## Mouse γδT17 cells: IL-1β plus IL-23 versus IL-7 alone (rows 1–135 of 271)

IL-17-producing γδ T cells from mouse lymph nodes were expanded in culture, rested in IL-7, and then kept for a day either in IL-7 alone (homeostatic) or in IL-7 with IL-1β and IL-23, the cytokines that drive these cells in psoriasis. Whole-cell proteomes were compared by label-free data-independent mass spectrometry. Before the comparison, the cells had already been expanded in IL-1β and IL-23, so this measures their response to renewed inflammatory signalling.

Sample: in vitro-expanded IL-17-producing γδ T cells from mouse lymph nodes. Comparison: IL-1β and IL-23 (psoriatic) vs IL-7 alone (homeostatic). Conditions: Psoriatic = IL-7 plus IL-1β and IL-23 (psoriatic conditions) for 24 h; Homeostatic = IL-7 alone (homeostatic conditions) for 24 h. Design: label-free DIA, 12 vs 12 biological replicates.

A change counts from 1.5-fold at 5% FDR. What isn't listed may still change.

Of 6103 proteins compared, 140 were higher and 131 lower in “Psoriatic” than in “Homeostatic”.

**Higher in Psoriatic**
{"Gene name": "Junb", "Accession": "P09450", "Factor": "8.3x", "Consistent replicates": "12/12"}
{"Gene name": "Tnfrsf8", "Accession": "Q60846", "Factor": "6.2x", "Consistent replicates": "12/12"}
{"Gene name": "Il17f", "Accession": "Q7TNI7", "Factor": "6.1x", "Consistent replicates": "12/12"}
{"Gene name": "Gbp5", "Accession": "Q8CFB4", "Factor": "5.4x", "Consistent replicates": "12/12"}
{"Gene name": "Nlrp3", "Accession": "Q8R4B8", "Factor": "5x", "Consistent replicates": "12/12"}
{"Gene name": "Marcks", "Accession": "P26645", "Factor": "4.9x", "Consistent replicates": "12/12"}
{"Gene name": "Iigp1", "Accession": "Q9QZ85", "Factor": "4.3x", "Consistent replicates": "12/12"}
{"Gene name": "Satb1", "Accession": "Q60611", "Factor": "4.1x", "Consistent replicates": "12/12"}
{"Gene name": "Gbp2", "Accession": "Q9Z0E6", "Factor": "4x", "Consistent replicates": "12/12"}
{"Gene name": "Zfand5", "Accession": "O88878", "Factor": "3.3x", "Consistent replicates": "12/12"}
{"Gene name": "Slc15a3", "Accession": "Q8BPX9", "Factor": "3.2x", "Consistent replicates": "12/12"}
{"Gene name": "Dab2", "Accession": "P98078", "Factor": "3.1x", "Consistent replicates": "12/12"}
{"Gene name": "Crispld2", "Accession": "Q8BZQ2", "Factor": "3.1x", "Consistent replicates": "12/12"}
{"Gene name": "Il17a", "Accession": "Q62386", "Factor": "3.1x", "Consistent replicates": "12/12"}
{"Gene name": "Tgtp2/Tgtp1", "Accession": "Q3T9E4", "Factor": "3x", "Consistent replicates": "12/12"}
{"Gene name": "Icam1", "Accession": "P13597", "Factor": "3x", "Consistent replicates": "12/12"}
{"Gene name": "Upp1", "Accession": "P52624", "Factor": "2.8x", "Consistent replicates": "12/12"}
{"Gene name": "Bst2", "Accession": "Q8R2Q8", "Factor": "2.7x", "Consistent replicates": "12/12"}
{"Gene name": "Ntng2", "Accession": "Q8R4F1", "Factor": "2.7x", "Consistent replicates": "12/12"}
{"Gene name": "Ly6a", "Accession": "P05533", "Factor": "2.7x", "Consistent replicates": "12/12"}
{"Gene name": "Notch1", "Accession": "Q01705", "Factor": "2.5x", "Consistent replicates": "12/12"}
{"Gene name": "Il2ra", "Accession": "P01590", "Factor": "2.5x", "Consistent replicates": "12/12"}
{"Gene name": "Cln3", "Accession": "Q61124", "Factor": "2.5x", "Consistent replicates": "12/12"}
{"Gene name": "Irgm1", "Accession": "Q60766", "Factor": "2.5x", "Consistent replicates": "12/12"}
{"Gene name": "Zeb2", "Accession": "Q9R0G7", "Factor": "2.5x", "Consistent replicates": "12/12"}
{"Gene name": "Alcam", "Accession": "Q61490", "Factor": "2.4x", "Consistent replicates": "12/12"}
{"Gene name": "Znf263", "Accession": "Q8CF60", "Factor": "2.4x", "Consistent replicates": "12/12"}
{"Gene name": "Ermn", "Accession": "Q5EBJ4", "Factor": "2.4x", "Consistent replicates": "12/12"}
{"Gene name": "Gbp3", "Accession": "Q61107", "Factor": "2.4x", "Consistent replicates": "12/12"}
{"Gene name": "Xaf1", "Accession": "Q5NBU8", "Factor": "2.4x", "Consistent replicates": "12/12"}
{"Gene name": "Furin", "Accession": "P23188", "Factor": "2.3x", "Consistent replicates": "12/12"}
{"Gene name": "Traf1", "Accession": "P39428", "Factor": "2.3x", "Consistent replicates": "12/12"}
{"Gene name": "Irs2", "Accession": "P81122", "Factor": "2.3x", "Consistent replicates": "12/12"}
{"Gene name": "Zbp1", "Accession": "Q9QY24", "Factor": "2.3x", "Consistent replicates": "12/12"}
{"Gene name": "Cd69", "Accession": "P37217", "Factor": "2.2x", "Consistent replicates": "12/12"}
{"Gene name": "Trex1", "Accession": "Q91XB0", "Factor": "2.2x", "Consistent replicates": "12/12"}
{"Gene name": "Eng", "Accession": "Q63961", "Factor": "2.2x", "Consistent replicates": "12/12"}
{"Gene name": "Pim1", "Accession": "P06803", "Factor": "2.2x", "Consistent replicates": "12/12"}
{"Gene name": "Rilpl2", "Accession": "Q99LE1", "Factor": "2.2x", "Consistent replicates": "12/12"}
{"Gene name": "Adam9", "Accession": "Q61072", "Factor": "2.1x", "Consistent replicates": "12/12"}
{"Gene name": "Milr1", "Accession": "Q3TB92", "Factor": "2.1x", "Consistent replicates": "12/12"}
{"Gene name": "Fosl2", "Accession": "P47930", "Factor": "2.1x", "Consistent replicates": "12/12"}
{"Gene name": "Ccr5", "Accession": "P51682", "Factor": "2.1x", "Consistent replicates": "12/12"}
{"Gene name": "Tfrc", "Accession": "Q62351", "Factor": "2.1x", "Consistent replicates": "12/12"}
{"Gene name": "Mylk", "Accession": "Q6PDN3", "Factor": "2x", "Consistent replicates": "12/12"}
{"Gene name": "Trafd1", "Accession": "Q3UDK1", "Factor": "2x", "Consistent replicates": "12/12"}
{"Gene name": "Slc4a7", "Accession": "Q8BTY2", "Factor": "2x", "Consistent replicates": "12/12"}
{"Gene name": "Selenom", "Accession": "Q8VHC3", "Factor": "2x", "Consistent replicates": "12/12"}
{"Gene name": "Pinx1", "Accession": "Q9CZX5", "Factor": "2x", "Consistent replicates": "12/12"}
{"Gene name": "Adam8", "Accession": "Q05910", "Factor": "2x", "Consistent replicates": "12/12"}
{"Gene name": "Kcna3", "Accession": "P16390", "Factor": "2x", "Consistent replicates": "12/12"}
{"Gene name": "Gcnt2", "Accession": "P97402", "Factor": "2x", "Consistent replicates": "11/11"}
{"Gene name": "Tbx21", "Accession": "Q9JKD8", "Factor": "2x", "Consistent replicates": "12/12"}
{"Gene name": "Lilrb4a", "Accession": "Q64281", "Factor": "2x", "Consistent replicates": "12/12"}
{"Gene name": "Rsl24d1", "Accession": "Q99L28", "Factor": "1.9x", "Consistent replicates": "12/12"}
{"Gene name": "Me1", "Accession": "P06801", "Factor": "1.9x", "Consistent replicates": "12/12"}
{"Gene name": "Hmgcr", "Accession": "Q01237", "Factor": "1.9x", "Consistent replicates": "12/12"}
{"Gene name": "Ido1", "Accession": "P28776", "Factor": "1.9x", "Consistent replicates": "12/12"}
{"Gene name": "Nolc1", "Accession": "E9Q5C9", "Factor": "1.9x", "Consistent replicates": "12/12"}
{"Gene name": "Nop16", "Accession": "Q9CPT5", "Factor": "1.9x", "Consistent replicates": "12/12"}
{"Gene name": "Il1r2", "Accession": "P27931", "Factor": "1.9x", "Consistent replicates": "12/12"}
{"Gene name": "Il4r", "Accession": "P16382", "Factor": "1.9x", "Consistent replicates": "12/12"}
{"Gene name": "Bcl3", "Accession": "Q9Z2F6", "Factor": "1.9x", "Consistent replicates": "12/12"}
{"Gene name": "Ifi204", "Accession": "P0DOV2", "Factor": "1.8x", "Consistent replicates": "12/12"}
{"Gene name": "Fas", "Accession": "P25446", "Factor": "1.8x", "Consistent replicates": "12/12"}
{"Gene name": "Ybx3", "Accession": "Q9JKB3", "Factor": "1.8x", "Consistent replicates": "12/12"}
{"Gene name": "B2m", "Accession": "P01887", "Factor": "1.8x", "Consistent replicates": "12/12"}

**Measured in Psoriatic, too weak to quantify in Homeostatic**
{"Gene": "Batf", "Accession": "O35284", "Replicates detected": "12/12"}

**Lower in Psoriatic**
{"Gene": "Neil3", "Protein id": "Q8K203", "Factor": "2.7x", "Consistent replicates": "10/10"}
{"Gene": "Sorl1", "Protein id": "O88307", "Factor": "2.5x", "Consistent replicates": "12/12"}
{"Gene": "Pimreg", "Protein id": "Q8BFY7", "Factor": "2.4x", "Consistent replicates": "12/12"}
{"Gene": "E2f8", "Protein id": "Q58FA4", "Factor": "2.4x", "Consistent replicates": "10/10"}
{"Gene": "Esco2", "Protein id": "Q8CIB9", "Factor": "2.3x", "Consistent replicates": "12/12"}
{"Gene": "Nfkbib", "Protein id": "Q60778", "Factor": "2.3x", "Consistent replicates": "12/12"}
{"Gene": "Ptpn18", "Protein id": "Q61152", "Factor": "2.3x", "Consistent replicates": "12/12"}
{"Gene": "Pdcd4", "Protein id": "Q61823", "Factor": "2.3x", "Consistent replicates": "12/12"}
{"Gene": "Pram1", "Protein id": "Q6BCL1", "Factor": "2.3x", "Consistent replicates": "12/12"}
{"Gene": "Tnfrsf18", "Protein id": "O35714", "Factor": "2.3x", "Consistent replicates": "9/9"}
{"Gene": "Wee1", "Protein id": "P47810", "Factor": "2.2x", "Consistent replicates": "3/3"}
{"Gene": "Tk1", "Protein id": "P04184", "Factor": "2.2x", "Consistent replicates": "12/12"}
{"Gene": "Ly6g5b", "Protein id": "Q8K1T4", "Factor": "2.2x", "Consistent replicates": "10/10"}
{"Gene": "Pclaf", "Protein id": "Q9CQX4", "Factor": "2.2x", "Consistent replicates": "12/12"}
{"Gene": "Clspn", "Protein id": "Q80YR7", "Factor": "2.1x", "Consistent replicates": "12/12"}
{"Gene": "Cdt1", "Protein id": "Q8R4E9", "Factor": "2.1x", "Consistent replicates": "6/6"}
{"Gene": "Il18r1", "Protein id": "Q61098", "Factor": "2x", "Consistent replicates": "12/12"}
{"Gene": "Chek1", "Protein id": "O35280", "Factor": "2x", "Consistent replicates": "12/12"}
{"Gene": "Rarg", "Protein id": "P18911", "Factor": "2x", "Consistent replicates": "9/9"}
{"Gene": "Mtss1", "Protein id": "Q8R1S4", "Factor": "2x", "Consistent replicates": "12/12"}
{"Gene": "Itga6", "Protein id": "Q61739", "Factor": "2x", "Consistent replicates": "6/6"}
{"Gene": "Klf13", "Protein id": "Q9JJZ6", "Factor": "1.9x", "Consistent replicates": "12/12"}
{"Gene": "Hjurp", "Protein id": "Q6PG16", "Factor": "1.9x", "Consistent replicates": "12/12"}
{"Gene": "Nusap1", "Protein id": "Q9ERH4", "Factor": "1.9x", "Consistent replicates": "12/12"}
{"Gene": "Itgae", "Protein id": "Q60677", "Factor": "1.9x", "Consistent replicates": "12/12"}
{"Gene": "Nfkbie", "Protein id": "O54910", "Factor": "1.9x", "Consistent replicates": "8/8"}
{"Gene": "Ttk", "Protein id": "P35761", "Factor": "1.9x", "Consistent replicates": "12/12"}
{"Gene": "Tmc6", "Protein id": "Q7TN60", "Factor": "1.9x", "Consistent replicates": "12/12"}
{"Gene": "Cdca5", "Protein id": "Q9CPY3", "Factor": "1.8x", "Consistent replicates": "12/12"}
{"Gene": "Itk", "Protein id": "Q03526", "Factor": "1.8x", "Consistent replicates": "12/12"}
{"Gene": "Rasgrp1", "Protein id": "Q9Z1S3", "Factor": "1.8x", "Consistent replicates": "12/12"}
{"Gene": "Clnk", "Protein id": "Q9QZE2", "Factor": "1.8x", "Consistent replicates": "5/5"}
{"Gene": "Fbxo5", "Protein id": "Q7TSG3", "Factor": "1.8x", "Consistent replicates": "12/12"}
{"Gene": "Pbk", "Protein id": "Q9JJ78", "Factor": "1.8x", "Consistent replicates": "12/12"}
{"Gene": "Rgs10", "Protein id": "Q9CQE5", "Factor": "1.8x", "Consistent replicates": "12/12"}
{"Gene": "Slbp", "Protein id": "P97440", "Factor": "1.8x", "Consistent replicates": "12/12"}
{"Gene": "Diaph3", "Protein id": "Q9Z207", "Factor": "1.8x", "Consistent replicates": "12/12"}
{"Gene": "Adgre5", "Protein id": "Q9Z0M6", "Factor": "1.8x", "Consistent replicates": "12/12"}
{"Gene": "Pwwp3a", "Protein id": "Q6DID5", "Factor": "1.8x", "Consistent replicates": "12/12"}
{"Gene": "Prc1", "Protein id": "Q99K43", "Factor": "1.8x", "Consistent replicates": "12/12"}
{"Gene": "Stmn1", "Protein id": "P54227", "Factor": "1.8x", "Consistent replicates": "12/12"}
{"Gene": "Rgcc", "Protein id": "Q9DBX1", "Factor": "1.8x", "Consistent replicates": "12/12"}
{"Gene": "Cdca3", "Protein id": "Q99M54", "Factor": "1.8x", "Consistent replicates": "12/12"}
{"Gene": "Filip1l", "Protein id": "Q6P6L0", "Factor": "1.8x", "Consistent replicates": "12/12"}
{"Gene": "Kif22", "Protein id": "Q3V300", "Factor": "1.8x", "Consistent replicates": "12/12"}
{"Gene": "Incenp", "Protein id": "Q9WU62", "Factor": "1.8x", "Consistent replicates": "12/12"}
{"Gene": "Asf1b", "Protein id": "Q9DAP7", "Factor": "1.7x", "Consistent replicates": "12/12"}
{"Gene": "Znf652", "Protein id": "Q5DU09", "Factor": "1.7x", "Consistent replicates": "12/12"}
{"Gene": "Spc24", "Protein id": "Q9D083", "Factor": "1.7x", "Consistent replicates": "12/12"}
{"Gene": "Eef2k", "Protein id": "O08796", "Factor": "1.7x", "Consistent replicates": "12/12"}
{"Gene": "Ckap2l", "Protein id": "Q7TS74", "Factor": "1.7x", "Consistent replicates": "8/8"}
{"Gene": "Bub1b", "Protein id": "Q9Z1S0", "Factor": "1.7x", "Consistent replicates": "12/12"}
{"Gene": "Cysltr1", "Protein id": "Q99JA4", "Factor": "1.7x", "Consistent replicates": "11/11"}
{"Gene": "Mki67", "Protein id": "E9PVX6", "Factor": "1.7x", "Consistent replicates": "12/12"}
{"Gene": "Selplg", "Protein id": "Q62170", "Factor": "1.7x", "Consistent replicates": "12/12"}
{"Gene": "Ikzf3", "Protein id": "O08900", "Factor": "1.7x", "Consistent replicates": "12/12"}
{"Gene": "Cdca7l", "Protein id": "Q922M5", "Factor": "1.7x", "Consistent replicates": "12/12"}
{"Gene": "Smpdl3a", "Protein id": "P70158", "Factor": "1.7x", "Consistent replicates": "12/12"}
{"Gene": "Nsl1", "Protein id": "Q8K305", "Factor": "1.7x", "Consistent replicates": "12/12"}
{"Gene": "Gmnn", "Protein id": "O88513", "Factor": "1.7x", "Consistent replicates": "12/12"}
{"Gene": "Znf219", "Protein id": "Q6IQX8", "Factor": "1.7x", "Consistent replicates": "11/11"}
{"Gene": "Rexo2", "Protein id": "Q9D8S4", "Factor": "1.7x", "Consistent replicates": "12/12"}
{"Gene": "Prxl2a", "Protein id": "Q9CYH2", "Factor": "1.7x", "Consistent replicates": "12/12"}
{"Gene": "Serpinb1a", "Protein id": "Q9D154", "Factor": "1.7x", "Consistent replicates": "12/12"}
{"Gene": "Dsn1", "Protein id": "Q9CYC5", "Factor": "1.7x", "Consistent replicates": "12/12"}
{"Gene": "Cep170b", "Protein id": "Q80U49", "Factor": "1.7x", "Consistent replicates": "12/12"}
{"Gene": "Trio", "Protein id": "Q0KL02", "Factor": "1.7x", "Consistent replicates": "11/11"}

IL-17A and IL-17F rise, and BATF is detected only in stimulated cells. JunB, IL-2 receptor alpha, NLRP3 and interferon-inducible GTPases (GBP2, GBP3, GBP5, IIGP1) also rise, while the NF-κB inhibitors IκBβ and IκBε fall. Proteins of DNA replication and mitosis, including CHK1, claspin, CDT1, E2F8, TTK and cyclin A2, are lower in stimulated cells.